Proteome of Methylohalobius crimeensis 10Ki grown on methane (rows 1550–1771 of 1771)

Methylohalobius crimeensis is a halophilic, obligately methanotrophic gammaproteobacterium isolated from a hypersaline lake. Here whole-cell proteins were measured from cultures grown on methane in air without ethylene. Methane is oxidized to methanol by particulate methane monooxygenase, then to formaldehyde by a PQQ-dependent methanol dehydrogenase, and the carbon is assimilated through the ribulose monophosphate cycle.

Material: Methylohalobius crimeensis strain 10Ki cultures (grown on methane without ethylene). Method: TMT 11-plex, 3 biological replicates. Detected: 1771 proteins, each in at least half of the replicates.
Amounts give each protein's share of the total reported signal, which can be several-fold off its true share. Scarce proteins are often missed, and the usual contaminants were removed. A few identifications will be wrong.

Gene or accession	Description	Amount (ppm)
WP_022948603.1	nucleoside-diphosphate kinase	38
WP_022947857.1	(d)CMP kinase	38
WP_022947305.1	DnaJ domain-containing protein	38
WP_022949195.1	hypothetical protein	38
WP_022949073.1	TIGR00730 family Rossman fold protein	38
WP_022948922.1	6-carboxytetrahydropterin synthase	38
WP_022949140.1	GNAT family N-acetyltransferase	38
WP_022948846.1	DUF938 domain-containing protein	38
WP_022948712.1	DNA polymerase/3'-5' exonuclease PolX	37
WP_022950046.1	c-type cytochrome	36
WP_022948165.1	class I SAM-dependent methyltransferase	36
WP_022947044.1	TlpA disulfide reductase family protein	36
WP_022949250.1	hypothetical protein	35
WP_022947975.1	guanine deaminase	35
WP_022948020.1	3-methyl-2-oxobutanoate hydroxymethyltransferase	35
WP_022947562.1	transglutaminase-like domain-containing protein	34
WP_022949146.1	biopolymer transporter ExbD	34
WP_022947249.1	helix-turn-helix domain-containing protein	34
WP_022949039.1	tRNA (adenosine(37)-N6)-dimethylallyltransferase MiaA	34
WP_022948281.1	peptidoglycan DD-metalloendopeptidase family protein	34
WP_022949879.1	XdhC/CoxI family protein	34
WP_022949625.1	type I-E CRISPR-associated protein Cse2/CasB	34
WP_026596202.1	PhoH family protein	34
WP_022949141.1	TonB-dependent receptor	33
WP_022949565.1	glutamate 5-kinase	33
WP_022947934.1	DUF3862 domain-containing protein	33
WP_022947547.1	primosomal protein N'	33
WP_022948870.1	Maf family protein	33
WP_026596643.1	cation diffusion facilitator family transporter	33
WP_022949264.1	L-histidine N(alpha)-methyltransferase	33
WP_022948722.1	PAS domain S-box protein	33
WP_022947685.1	integrase arm-type DNA-binding domain-containing protein	33
WP_022947199.1	isoprenyl transferase	32
WP_022948034.1	Fe(2+) transporter permease subunit FeoB	32
WP_040575096.1	DUF547 domain-containing protein	32
WP_022947279.1	regulatory protein RecX	32
WP_268741937.1	efflux RND transporter periplasmic adaptor subunit	32
WP_022947382.1	transporter	32
WP_022948501.1	glycosyltransferase	32
WP_022950201.1	diaminobutyrate acetyltransferase	31
WP_022950177.1	AAA family ATPase	31
WP_022948809.1	c-type cytochrome	31
WP_235044541.1	ABC transporter substrate-binding protein	31
WP_152486024.1	hypothetical protein	31
WP_022949147.1	energy transducer TonB	31
WP_022947028.1	type II toxin-antitoxin system Phd/YefM family antitoxin	31
WP_321162855.1	diaminopimelate epimerase	31
WP_022948634.1	leucyl/phenylalanyl-tRNA--protein transferase	31
WP_022948260.1	hypothetical protein	31
WP_022948949.1	type II secretion system ATPase	31
WP_022949230.1	ABC transporter permease	31
WP_022947512.1	4-hydroxythreonine-4-phosphate dehydrogenase PdxA	31
WP_022947176.1	NUDIX hydrolase	31
WP_022950044.1	cbb3-type cytochrome c oxidase subunit I	30
WP_022949097.1	acetate kinase	30
WP_022949945.1	H-NS histone family protein	30
WP_022947336.1	restriction endonuclease subunit S	30
WP_026596526.1	1-phosphofructokinase family hexose kinase	30
WP_022949354.1	hypothetical protein	30
WP_026596145.1	transposase	30
WP_026596383.1	indole-3-glycerol phosphate synthase TrpC	30
WP_022948211.1	HlyD family type I secretion periplasmic adaptor subunit	30
WP_022947755.1	adenosylmethionine decarboxylase	29
WP_022947367.1	sigma 54-interacting transcriptional regulator	29
WP_022948272.1	orotate phosphoribosyltransferase	29
WP_022948641.1	cysteine synthase CysM	29
WP_022947122.1	DUF1887 family CARF protein	29
WP_022948761.1	TatD family hydrolase	29
WP_051149878.1	cytochrome c	29
WP_026596263.1	acetyl-CoA carboxylase biotin carboxyl carrier protein	28
WP_022948873.1	carbon-nitrogen hydrolase family protein	28
WP_022949350.1	ABC transporter ATP-binding protein	28
WP_022948090.1	16S rRNA (cytosine(967)-C(5))-methyltransferase RsmB	28
WP_022950000.1	alpha/beta hydrolase	27
WP_022950192.1	lipocalin-like domain-containing protein	27
WP_235044557.1	HDOD domain-containing protein	27
WP_022948029.1	FAD-linked oxidase C-terminal domain-containing protein	27
WP_022949999.1	class I adenylate cyclase	27
WP_235044543.1	polynucleotide adenylyltransferase PcnB	26
WP_022948027.1	DUF2232 domain-containing protein	26
WP_022947830.1	purine phosphorylase	26
WP_022947880.1	protein phosphatase CheZ	26
WP_022947069.1	Hg(II)-responsive transcriptional regulator	26
WP_022947653.1	tetratricopeptide repeat protein	26
WP_235044566.1	F0F1 ATP synthase subunit epsilon	26
WP_022948007.1	LysR family transcriptional regulator	26
WP_161623999.1	TlpA disulfide reductase family protein	26
WP_026596578.1	tRNA preQ1(34) S-adenosylmethionine ribosyltransferase-isomerase QueA	25
WP_022947536.1	TonB-dependent receptor	25
WP_022949926.1	PQQ-dependent sugar dehydrogenase	25
WP_022949804.1	O-acetyl-ADP-ribose deacetylase	25
WP_022947647.1	16S rRNA (uracil(1498)-N(3))-methyltransferase	24
WP_022948025.1	hypothetical protein	24
WP_022947407.1	hypothetical protein	24
WP_152485992.1	putative O-glycosylation ligase, exosortase A system-associated	24
WP_022949082.1	RimK family protein	24
WP_022949953.1	hypothetical protein	24
WP_161623984.1	lipopolysaccharide transport periplasmic protein LptA	24
WP_022950190.1	ABC transporter permease	24
WP_022948580.1	NADH-quinone oxidoreductase subunit H	24
WP_152486095.1	PAS domain S-box protein	24
WP_022948542.1	30S ribosome-binding factor RbfA	24
WP_022948560.1	F0F1 ATP synthase subunit C	23
WP_235044576.1	hypothetical protein	23
WP_022947011.1	YqcC family protein	23
WP_022947713.1	ClpXP protease specificity-enhancing factor	23
WP_022950053.1	PGPGW domain-containing protein	23
WP_022949952.1	hypoxanthine-guanine phosphoribosyltransferase	22
WP_022950155.1	molybdate ABC transporter substrate-binding protein	22
WP_235044569.1	metalloprotease PmbA	22
WP_022947763.1	ATP-dependent RecD-like DNA helicase	22
WP_022949013.1	PilT/PilU family type 4a pilus ATPase	22
WP_022948627.1	O-succinylhomoserine sulfhydrylase	22
WP_022947994.1	pyridoxine 5'-phosphate synthase	22
WP_200861606.1	tRNA uridine-5-carboxymethylaminomethyl(34) synthesis	22
WP_022949834.1	Uma2 family endonuclease	22
WP_022949450.1	hypothetical protein	21
WP_022949337.1	SCP2 sterol-binding domain-containing protein	21
WP_026596421.1	23S rRNA (adenine(2503)-C(2))-methyltransferase RlmN	21
WP_022949465.1	5-(carboxyamino)imidazole ribonucleotide mutase	21
WP_022947329.1	GIY-YIG nuclease family protein	21
WP_161624010.1	methyl-accepting chemotaxis protein	21
WP_022948578.1	hydrogenase 4 subunit F	21
WP_084684974.1	UDP-N-acetylmuramoyl-L-alanine--D-glutamate ligase	21
WP_022948825.1	zinc ribbon domain-containing protein	21
WP_022948624.1	ferritin-like domain-containing protein	21
WP_022948958.1	SAM-dependent chlorinase/fluorinase	20
WP_022948936.1	ATP-binding cassette domain-containing protein	20
WP_022947521.1	histidine kinase	20
WP_022947982.1	AmmeMemoRadiSam system radical SAM enzyme	20
WP_026596177.1	23S rRNA pseudouridine(1911/1915/1917) synthase RluD	20
WP_022949921.1	glutathione S-transferase N-terminal domain-containing protein	20
WP_051149741.1	autotransporter assembly complex family protein	20
WP_022949325.1	phosphate-starvation-inducible PsiE family protein	20
WP_022947301.1	phosphoserine phosphatase SerB	20
WP_152486084.1	hypothetical protein	19
WP_022948864.1	hypothetical protein	19
WP_022947698.1	hypothetical protein	19
WP_022948750.1	exosortase system-associated protein, TIGR04073 family	19
WP_022948483.1	TIGR03088 family PEP-CTERM/XrtA system glycosyltransferase	19
WP_200861559.1	ribose-phosphate diphosphokinase	19
WP_022947516.1	nucleotidyltransferase family protein	19
WP_022949330.1	diguanylate cyclase	19
WP_022948140.1	AMP-binding protein	19
WP_022950043.1	cytochrome c oxidase subunit II	19
WP_022947518.1	transcriptional activator NhaR	18
WP_022949054.1	siroheme synthase CysG	18
WP_022950087.1	DUF3570 domain-containing protein	18
WP_022949939.1	nucleotide exchange factor	17
WP_022949062.1	single-stranded-DNA-specific exonuclease RecJ	17
WP_200861541.1	multicopper oxidase domain-containing protein	17
WP_026596624.1	Obg family	17
WP_022948869.1	23S rRNA (pseudouridine(1915)-N(3))-methyltransferase RlmH	17
WP_022949986.1	sulfite oxidase	17
WP_022947965.1	ABC transporter ATP-binding protein	16
WP_022947386.1	peptidoglycan editing factor PgeF	16
WP_022948734.1	class I SAM-dependent methyltransferase	16
WP_022948879.1	adenylate/guanylate cyclase domain-containing protein	16
WP_321162841.1	NAD(P)H-quinone oxidoreductase	16
WP_022949941.1	NAD(+) kinase	16
WP_022949979.1	type IV toxin-antitoxin system AbiEi family antitoxin domain-containing protein	16
WP_022950047.1	spermidine synthase	15
WP_022948885.1	hypothetical protein	15
WP_022949447.1	flagellar hook-associated protein FlgK	15
WP_022948980.1	ABC transporter ATP-binding protein	15
WP_084684935.1	MinD/ParA family protein	15
WP_026596538.1	exodeoxyribonuclease III	15
WP_022949582.1	TonB-dependent receptor	15
WP_040574358.1	nucleoside triphosphate pyrophosphohydrolase	14
WP_022947534.1	DNA helicase RecQ	14
WP_022948146.1	hypothetical protein	14
WP_022947499.1	HIT family protein	14
WP_022947577.1	glutamyl-tRNA reductase	14
WP_022949225.1	hypothetical protein	14
WP_022948643.1	YdbL family protein	14
WP_022948791.1	bifunctional DNA-formamidopyrimidine glycosylase/DNA-(apurinic or apyrimidinic site) lyase	14
WP_022948231.1	TetR/AcrR family transcriptional regulator	14
WP_022948191.1	FAD-binding oxidoreductase	14
WP_022948415.1	excinuclease ABC subunit UvrC	13
WP_022947358.1	DUF6567 family protein	13
WP_022947948.1	flagellar protein export ATPase FliI	13
WP_022947674.1	bifunctional hydroxymethylpyrimidine kinase/phosphomethylpyrimidine kinase	13
WP_022948176.1	EAL domain-containing protein	13
WP_022948437.1	mechanosensitive ion channel	12
WP_022948336.1	cyclic pyranopterin monophosphate synthase MoaC	12
WP_022948393.1	Uma2 family endonuclease	12
WP_022949542.1	Bro-N domain-containing protein	12
WP_022949240.1	TRZ/ATZ family hydrolase	11
WP_022949652.1	UDP-N-acetylmuramate--L-alanine ligase	11
WP_022950113.1	HlyD family secretion protein	11
WP_022948041.1	hypothetical protein	11
WP_022948606.1	histidine--tRNA ligase	11
WP_161624043.1	squalene--hopene cyclase	10
WP_235044561.1	class I SAM-dependent methyltransferase	9.6
WP_022947930.1	LysR family transcriptional regulator	9.5
WP_022948917.1	iron-containing redox enzyme family protein	9.2
WP_084684939.1	DUF4390 domain-containing protein	9.2
WP_022947650.1	diguanylate cyclase	8.9
WP_022947541.1	terpene synthase	8.6
WP_022948920.1	class I SAM-dependent methyltransferase	8.4
WP_022948506.1	glycosyltransferase family 2 protein	8.2
WP_022948733.1	hypothetical protein	7.8
WP_022949104.1	cytochrome c biogenesis heme-transporting ATPase CcmA	7.6
WP_200861587.1	sialidase family protein	7.5
WP_022947968.1	flavin reductase family protein	7
WP_022950065.1	AAA family ATPase	7
WP_022949899.1	DJ-1/PfpI family protein	7
WP_022950197.1	EcsC family protein	6.8
WP_022948553.1	ABC transporter permease	6.6
WP_022949304.1	hypothetical protein	6.3
WP_022948380.1	hypothetical protein	5.8
WP_022949550.1	helix-turn-helix transcriptional regulator	5.8
WP_022948058.1	biotin synthase BioB	5.7
WP_022948780.1	2-C-methyl-D-erythritol 4-phosphate cytidylyltransferase	5.2
WP_152486071.1	tRNA (adenosine(37)-N6)-threonylcarbamoyltransferase complex dimerization subunit type 1 TsaB	4.6
WP_022948273.1	radical SAM family heme chaperone HemW	4.4
WP_022948288.1	gephyrin-like molybdotransferase	4
WP_022947165.1	prolipoprotein diacylglyceryl transferase	3.7
WP_022949416.1	AI-2E family transporter	3.6
WP_022949586.1	TIGR04282 family arsenosugar biosynthesis glycosyltransferase	3.4
WP_022948079.1	pantetheine-phosphate adenylyltransferase	3.1
WP_022949132.1	hypothetical protein	2.5